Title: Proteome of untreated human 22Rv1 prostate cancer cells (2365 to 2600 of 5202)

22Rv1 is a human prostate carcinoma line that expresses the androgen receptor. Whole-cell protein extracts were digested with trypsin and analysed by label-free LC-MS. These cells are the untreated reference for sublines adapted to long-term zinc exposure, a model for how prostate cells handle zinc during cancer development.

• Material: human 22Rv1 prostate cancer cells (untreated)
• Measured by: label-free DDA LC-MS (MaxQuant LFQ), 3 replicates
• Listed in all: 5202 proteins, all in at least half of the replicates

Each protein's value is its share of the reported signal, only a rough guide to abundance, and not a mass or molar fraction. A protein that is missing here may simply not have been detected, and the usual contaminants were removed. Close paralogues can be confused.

Gene name	Accession	Protein name	Abundance (ppm)	Found in
TRMT61A	Q96FX7	tRNA (adenine(58)-N(1))-methyltransferase catalytic subunit TRMT61A	37	3/3
MRPL58	Q14197	Large ribosomal subunit protein mL62	36	3/3
VPS45	Q9NRW7	Vacuolar protein sorting-associated protein 45	36	3/3
TUBGCP3	Q96CW5	Gamma-tubulin complex component 3	36	3/3
TCEAL3/TCEAL5/TCEAL6	Q969E4	Transcription elongation factor A protein-like 3	36	3/3
NIT1	Q86X76	Deaminated glutathione amidase	36	3/3
MRPS26	Q9BYN8	Small ribosomal subunit protein mS26	36	3/3
PPP5C	P53041	Serine/threonine-protein phosphatase 5	36	3/3
BUD31	P41223	Protein BUD31 homolog	36	3/3
RAB35	Q15286	Ras-related protein Rab-35	36	3/3
POLR2C	P19387	DNA-directed RNA polymerase II subunit RPB3	36	3/3
ATAD1	Q8NBU5	Outer mitochondrial transmembrane helix translocase	36	3/3
RBM26	Q5T8P6	RNA-binding protein 26	36	3/3
UBE2Z	Q9H832	Ubiquitin-conjugating enzyme E2 Z	36	3/3
MRPL22	Q9NWU5	Large ribosomal subunit protein uL22m	36	3/3
NDUFA7	O95182	NADH dehydrogenase [ubiquinone] 1 alpha subcomplex subunit 7	36	3/3
SLC16A1	P53985	Monocarboxylate transporter 1	36	3/3
CSRP2	Q16527	Cysteine and glycine-rich protein 2	36	3/3
CHMP5	Q9NZZ3	Charged multivesicular body protein 5	36	3/3
PPP2R5E	Q16537	Serine/threonine-protein phosphatase 2A 56 kDa regulatory subunit epsilon isoform	36	3/3
ELOA	Q14241	Elongin-A	36	3/3
NDUFB6	O95139	NADH dehydrogenase [ubiquinone] 1 beta subcomplex subunit 6	36	3/3
SCYL1	Q96KG9	N-terminal kinase-like protein	36	3/3
FOXK1	P85037	Forkhead box protein K1	36	3/3
YTHDC2	Q9H6S0	3'-5' RNA helicase YTHDC2	36	3/3
MACROD1	Q9BQ69	ADP-ribose glycohydrolase MACROD1	36	3/3
PDLIM1	O00151	PDZ and LIM domain protein 1	36	3/3
EPS15L1	Q9UBC2	Epidermal growth factor receptor substrate 15-like 1	36	3/3
DNAJC10	Q8IXB1	DnaJ homolog subfamily C member 10	36	3/3
NUDCD3	Q8IVD9	NudC domain-containing protein 3	36	3/3
NFU1	Q9UMS0	NFU1 iron-sulfur cluster scaffold homolog, mitochondrial	36	3/3
KDM3B	Q7LBC6	Lysine-specific demethylase 3B	36	3/3
BUD23	O43709	18S rRNA (guanine-N(7))-methyltransferase	36	3/3
OGT	O15294	UDP-N-acetylglucosamine--peptide N-acetylglucosaminyltransferase 110 kDa subunit	36	3/3
TSPO	P30536	Translocator protein	36	3/3
UBE3A	Q05086	Ubiquitin-protein ligase E3A	36	3/3
FKBP8	Q14318	Peptidyl-prolyl cis-trans isomerase FKBP8	36	3/3
ASPSCR1	Q9BZE9	Tether containing UBX domain for GLUT4	36	3/3
MAP1LC3B/MAP1LC3B2	Q9GZQ8	Microtubule-associated protein 1 light chain 3 beta	35	3/3
MGST1	P10620	Microsomal glutathione S-transferase 1	35	3/3
ABCB10	Q9NRK6	ATP-binding cassette sub-family B member 10, mitochondrial	35	3/3
TUBB4A	P04350	Tubulin beta-4A chain	35	3/3
HMOX2	P30519	Heme oxygenase 2	35	3/3
PSMG3	Q9BT73	Proteasome assembly chaperone 3	35	3/3
CHMP2B	Q9UQN3	Charged multivesicular body protein 2b	35	3/3
SURF6	O75683	Surfeit locus protein 6	35	3/3
LEO1	Q8WVC0	RNA polymerase-associated protein LEO1	35	3/3
TMEM214	Q6NUQ4	Transmembrane protein 214	35	3/3
APOO	Q9BUR5	MICOS complex subunit MIC26	35	3/3
CHD3	Q12873	Chromodomain-helicase-DNA-binding protein 3	35	3/3
FNBP1L	Q5T0N5	Formin-binding protein 1-like	35	3/3
GADD45GIP1	Q8TAE8	Large ribosomal subunit protein mL64	35	3/3
PTK7	Q13308	Inactive tyrosine-protein kinase 7	35	3/3
TSTD1	Q8NFU3	Thiosulfate:glutathione sulfurtransferase	35	3/3
CASP6	P55212	Caspase-6	35	3/3
FYTTD1	Q96QD9	UAP56-interacting factor	35	3/3
TRIM33	Q9UPN9	E3 ubiquitin-protein ligase TRIM33	35	3/3
TIAL1	Q01085	Nucleolysin TIAR	35	3/3
NOL11	Q9H8H0	Nucleolar protein 11	35	3/3
FAM83H	Q6ZRV2	Protein FAM83H	35	3/3
TMEM109	Q9BVC6	Voltage-gated monoatomic cation channel TMEM109	35	2/3
TRAPPC3	O43617	Trafficking protein particle complex subunit 3	35	3/3
BLOC1S3	Q6QNY0	Biogenesis of lysosome-related organelles complex 1 subunit 3	35	3/3
GOPC	Q9HD26	Golgi-associated PDZ and coiled-coil motif-containing protein	35	3/3
STXBP3	O00186	Syntaxin-binding protein 3	35	3/3
DCK	P27707	Deoxycytidine kinase	35	3/3
XAB2	Q9HCS7	Pre-mRNA-splicing factor SYF1	35	3/3
HAX1	O00165	HCLS1-associated protein X-1	35	3/3
PLOD1	Q02809	Procollagen-lysine,2-oxoglutarate 5-dioxygenase 1	35	3/3
AGFG1	P52594	Arf-GAP domain and FG repeat-containing protein 1	35	3/3
VRK1	Q99986	Serine/threonine-protein kinase VRK1	35	3/3
STRN	O43815	Striatin	35	3/3
NHERF2	Q15599	Na(+)/H(+) exchange regulatory cofactor NHE-RF2	35	3/3
SEPTIN3	Q9UH03	Neuronal-specific septin-3	35	3/3
REPS1	Q96D71	RalBP1-associated Eps domain-containing protein 1	35	3/3
EXOC2	Q96KP1	Exocyst complex component 2	34	3/3
TIMM50	Q3ZCQ8	Mitochondrial import inner membrane translocase subunit TIM50	34	3/3
GSTT1	P30711	Glutathione S-transferase theta-1	34	3/3
EXOC3	O60645	Exocyst complex component 3	34	3/3
AIP	O00170	AH receptor-interacting protein	34	3/3
DERA	Q9Y315	Deoxyribose-phosphate aldolase	34	3/3
LRRC40	Q9H9A6	Leucine-rich repeat-containing protein 40	34	3/3
PPWD1	Q96BP3	Peptidylprolyl isomerase domain and WD repeat-containing protein 1	34	3/3
DNPEP	Q9ULA0	Aspartyl aminopeptidase	34	3/3
NCOA5	Q9HCD5	Nuclear receptor coactivator 5	34	3/3
EIF4G3	O43432	Eukaryotic translation initiation factor 4 gamma 3	34	3/3
VCPIP1	Q96JH7	Deubiquitinating protein VCPIP1	34	3/3
PPP1R10	Q96QC0	Serine/threonine-protein phosphatase 1 regulatory subunit 10	34	3/3
ANKRD28	O15084	Serine/threonine-protein phosphatase 6 regulatory ankyrin repeat subunit A	34	3/3
AAK1	Q2M2I8	AP2-associated protein kinase 1	34	3/3
NHLRC2	Q8NBF2	NHL repeat-containing protein 2	34	3/3
REPIN1	Q9BWE0	DNA-binding protein REPIN1	34	3/3
TSG101	Q99816	Tumor susceptibility gene 101 protein	34	3/3
PPP4R2	Q9NY27	Serine/threonine-protein phosphatase 4 regulatory subunit 2	34	3/3
MALSU1	Q96EH3	Mitochondrial assembly of ribosomal large subunit protein 1	34	3/3
TBC1D5	Q92609	TBC1 domain family member 5	34	3/3
NDUFS4	O43181	NADH dehydrogenase [ubiquinone] iron-sulfur protein 4, mitochondrial	34	3/3
OS9	Q13438	Protein OS-9	34	3/3
FTO	Q9C0B1	Alpha-ketoglutarate-dependent dioxygenase FTO	34	3/3
RBM42	Q9BTD8	RNA-binding protein 42	34	3/3
PMM2	O15305	Phosphomannomutase 2	34	3/3
UBE2V2	Q15819	Ubiquitin-conjugating enzyme E2 variant 2	34	3/3
PIGK	Q92643	GPI-anchor transamidase	34	3/3
NEDD4L	Q96PU5	E3 ubiquitin-protein ligase NEDD4-like	34	3/3
MCU	Q8NE86	Calcium uniporter protein, mitochondrial	34	3/3
ALG1	Q9BT22	Chitobiosyldiphosphodolichol beta-mannosyltransferase	34	3/3
GTF3C5	Q9Y5Q8	General transcription factor 3C polypeptide 5	33	3/3
ATP6V1D	Q9Y5K8	V-type proton ATPase subunit D	33	3/3
RABGGTA	Q92696	Geranylgeranyl transferase type-2 subunit alpha	33	3/3
ST3GAL1	Q11201	CMP-N-acetylneuraminate-beta-galactosamide-alpha-2,3-sialyltransferase 1	33	3/3
BRCC3	P46736	Lys-63-specific deubiquitinase BRCC36	33	3/3
RNASET2	O00584	Ribonuclease T2	33	3/3
HARS2	P49590	Histidine--tRNA ligase, mitochondrial	33	3/3
TCF20	Q9UGU0	Transcription factor 20	33	3/3
GNAI3	P08754	Guanine nucleotide-binding protein G(i) subunit alpha-3	33	3/3
ARMC8	Q8IUR7	Armadillo repeat-containing protein 8	33	3/3
SH3GL1	Q99961	Endophilin-A2	33	3/3
GOLIM4	O00461	Golgi integral membrane protein 4	33	3/3
DCUN1D5	Q9BTE7	DCN1-like protein 5	33	3/3
NDUFA2	O43678	NADH dehydrogenase [ubiquinone] 1 alpha subcomplex subunit 2	33	3/3
GLYATL1	Q969I3	Glycine N-acyltransferase-like protein 1	33	3/3
RRP15	Q9Y3B9	RRP15-like protein	33	3/3
ZC3H18	Q86VM9	Zinc finger CCCH domain-containing protein 18	33	3/3
TMEM70	Q9BUB7	Transmembrane protein 70, mitochondrial	33	3/3
TM9SF1	O15321	Transmembrane 9 superfamily member 1	33	3/3
NT5DC1	Q5TFE4	5'-nucleotidase domain-containing protein 1	33	3/3
UBAP2	Q5T6F2	Ubiquitin-associated protein 2	33	3/3
CMTR1	Q8N1G2	Cap-specific mRNA (nucleoside-2'-O-)-methyltransferase 1	33	3/3
PPP4R3A	Q6IN85	Serine/threonine-protein phosphatase 4 regulatory subunit 3A	33	3/3
VIRMA	Q69YN4	Protein virilizer homolog	33	3/3
WDR87	Q6ZQQ6	WD repeat-containing protein 87	33	3/3
ARHGEF2	Q92974	Rho guanine nucleotide exchange factor 2	33	3/3
RAB4A	P20338	Ras-related protein Rab-4A	33	3/3
DCUN1D1	Q96GG9	DCN1-like protein 1	33	3/3
DUSP3	P51452	Dual specificity protein phosphatase 3	33	3/3
STAU2	Q9NUL3	Double-stranded RNA-binding protein Staufen homolog 2	33	3/3
ACSS2	Q9NR19	Acetyl-coenzyme A synthetase, cytoplasmic	33	3/3
METTL26	Q96S19	Methyltransferase-like 26	33	3/3
THAP12	O43422	52 kDa repressor of the inhibitor of the protein kinase	33	3/3
DDX41	Q9UJV9	Probable ATP-dependent RNA helicase DDX41	33	3/3
HMGN3	Q15651	High mobility group nucleosome-binding domain-containing protein 3	33	3/3
SCARB1	Q8WTV0	Scavenger receptor class B member 1	33	3/3
EFL1	Q7Z2Z2	Elongation factor-like GTPase 1	32	3/3
IMPDH1	P20839	Inosine-5'-monophosphate dehydrogenase 1	32	3/3
DR1	Q01658	Protein Dr1	32	3/3
UBE4A	Q14139	Ubiquitin conjugation factor E4 A	32	3/3
HBS1L	Q9Y450	HBS1-like protein	32	3/3
ACAD8	Q9UKU7	Isobutyryl-CoA dehydrogenase, mitochondrial	32	3/3
ETHE1	O95571	Persulfide dioxygenase ETHE1, mitochondrial	32	3/3
LSG1	Q9H089	Large subunit GTPase 1 homolog	32	3/3
STX18	Q9P2W9	Syntaxin-18	32	3/3
ASB9	Q96DX5	Ankyrin repeat and SOCS box protein 9	32	3/3
RPL36AL/RPL36A	Q969Q0	Ribosomal protein eL42-like	32	3/3
KMT2C	Q8NEZ4	Histone-lysine N-methyltransferase 2C	32	3/3
PHF6	Q8IWS0	PHD finger protein 6	32	3/3
KIF4A	O95239	Chromosome-associated kinesin KIF4A	32	3/3
STMN2	Q93045	Stathmin-2	32	3/3
MFF	Q9GZY8	Mitochondrial fission factor	32	3/3
DHRS2	Q13268	Dehydrogenase/reductase SDR family member 2, mitochondrial	32	3/3
TCF25	Q9BQ70	Ribosome quality control complex subunit TCF25	32	3/3
GSK3B	P49841	Glycogen synthase kinase-3 beta	32	3/3
TTC1	Q99614	Tetratricopeptide repeat protein 1	32	3/3
PTPRB	P23467	Receptor-type tyrosine-protein phosphatase beta	32	3/3
CCNK	O75909	Cyclin-K	32	3/3
ARFGAP3	Q9NP61	ADP-ribosylation factor GTPase-activating protein 3	32	3/3
CCDC86	Q9H6F5	Coiled-coil domain-containing protein 86	32	3/3
COG3	Q96JB2	Conserved oligomeric Golgi complex subunit 3	32	3/3
NUP43	Q8NFH3	Nucleoporin Nup43	32	3/3
STX4	Q12846	Syntaxin-4	32	3/3
ACSF3	Q4G176	Malonate--CoA ligase ACSF3, mitochondrial	32	3/3
ARL8B	Q9NVJ2	ADP-ribosylation factor-like protein 8B	32	3/3
OXSM	Q9NWU1	3-oxoacyl-[acyl-carrier-protein] synthase, mitochondrial	32	3/3
SLBP	Q14493	Histone RNA hairpin-binding protein	32	3/3
CDK9	P50750	Cyclin-dependent kinase 9	32	3/3
TTC19	Q6DKK2	Tetratricopeptide repeat protein 19, mitochondrial	32	3/3
ARFGAP2	Q8N6H7	ADP-ribosylation factor GTPase-activating protein 2	32	3/3
REXO2	Q9Y3B8	Oligoribonuclease, mitochondrial	32	3/3
TMEM65	Q6PI78	Transmembrane protein 65	32	3/3
PPIL4	Q8WUA2	Peptidyl-prolyl cis-trans isomerase-like 4	32	3/3
NOL9	Q5SY16	Polynucleotide 5'-hydroxyl-kinase NOL9	32	3/3
RBM15B	Q8NDT2	Putative RNA-binding protein 15B	32	3/3
ACAA2	P42765	3-ketoacyl-CoA thiolase, mitochondrial	31	3/3
COPS8	Q99627	COP9 signalosome complex subunit 8	31	3/3
BLM	P54132	RecQ-like DNA helicase BLM	31	3/3
PCM1	Q15154	Pericentriolar material 1 protein	31	3/3
RTN1	Q16799	Reticulon-1	31	2/3
NEMF	O60524	Ribosome quality control complex subunit NEMF	31	3/3
ACTR1B	P42025	Beta-centractin	31	3/3
METTL3	Q86U44	N(6)-adenosine-methyltransferase catalytic subunit METTL3	31	3/3
LAMTOR5	O43504	Ragulator complex protein LAMTOR5	31	3/3
QTRT2	Q9H974	Queuine tRNA-ribosyltransferase accessory subunit 2	31	3/3
MRPS17	Q9Y2R5	Small ribosomal subunit protein uS17m	31	3/3
SMARCC1	Q92922	SWI/SNF complex subunit SMARCC1	31	3/3
SUZ12	Q15022	Polycomb protein SUZ12	31	3/3
RRP1	P56182	Ribosomal RNA processing protein 1 homolog A	31	3/3
MAPK3	P27361	Mitogen-activated protein kinase 3	31	3/3
WDR11	Q9BZH6	WD repeat-containing protein 11	31	3/3
ANKFY1	Q9P2R3	Rabankyrin-5	31	3/3
SYAP1	Q96A49	Synapse-associated protein 1	31	3/3
GAN	Q9H2C0	Gigaxonin	31	3/3
AASDHPPT	Q9NRN7	L-aminoadipate-semialdehyde dehydrogenase-phosphopantetheinyl transferase	31	3/3
COX6B1	P14854	Cytochrome c oxidase subunit 6B1	31	2/3
THOC3	Q96J01	THO complex subunit 3	31	3/3
MRPS31	Q92665	Small ribosomal subunit protein mS31	31	3/3
CFAP20	Q9Y6A4	Cilia- and flagella-associated protein 20	31	3/3
RELA	Q04206	Transcription factor p65	31	3/3
RPL7L1	Q6DKI1	Ribosomal protein uL30-like	31	3/3
SLC12A2	P55011	Solute carrier family 12 member 2	31	3/3
CNOT10	Q9H9A5	CCR4-NOT transcription complex subunit 10	31	3/3
HSPA14	Q0VDF9	Heat shock 70 kDa protein 14	31	3/3
ATP2C1	P98194	Calcium-transporting ATPase type 2C member 1	31	3/3
GEMIN4	P57678	Gem-associated protein 4	31	3/3
HSD17B7	P56937	3-keto-steroid reductase/17-beta-hydroxysteroid dehydrogenase 7	31	3/3
NOL7	Q9UMY1	U3 small nucleolar RNA-associated protein NOL7	31	3/3
NADK2	Q4G0N4	NAD kinase 2, mitochondrial	31	3/3
NUDT4/NUDT4B	Q9NZJ9	Diphosphoinositol polyphosphate phosphohydrolase 2	31	3/3
MECP2	P51608	Methyl-CpG-binding protein 2	31	3/3
UFSP2	Q9NUQ7	Ufm1-specific protease 2	30	3/3
HDHD2	Q9H0R4	Haloacid dehalogenase-like hydrolase domain-containing protein 2	30	3/3
AP3M1	Q9Y2T2	AP-3 complex subunit mu-1	30	3/3
BNIP1	Q12981	Vesicle transport protein SEC20	30	3/3
STRN3	Q13033	Striatin-3	30	3/3
SUDS3	Q9H7L9	Sin3 histone deacetylase corepressor complex component SDS3	30	3/3
GCA	P28676	Grancalcin	30	3/3
XRN1	Q8IZH2	5'-3' exoribonuclease 1	30	3/3
SYNGR2	O43760	Synaptogyrin-2	30	3/3
NDUFS6	O75380	NADH dehydrogenase [ubiquinone] iron-sulfur protein 6, mitochondrial	30	3/3
PPP6R3	Q5H9R7	Serine/threonine-protein phosphatase 6 regulatory subunit 3	30	3/3
DCTN3	O75935	Dynactin subunit 3	30	3/3
TACO1	Q9BSH4	Translational activator of cytochrome c oxidase 1	30	3/3
LEMD2	Q8NC56	LEM domain-containing protein 2	30	3/3
PARG	Q86W56	Poly(ADP-ribose) glycohydrolase	30	3/3
SH3GLB2	Q9NR46	Endophilin-B2	30	3/3
SOAT1	P35610	Sterol O-acyltransferase 1	30	3/3
DHODH	Q02127	Dihydroorotate dehydrogenase (quinone), mitochondrial	30	3/3
HECTD1	Q9ULT8	E3 ubiquitin-protein ligase HECTD1	30	3/3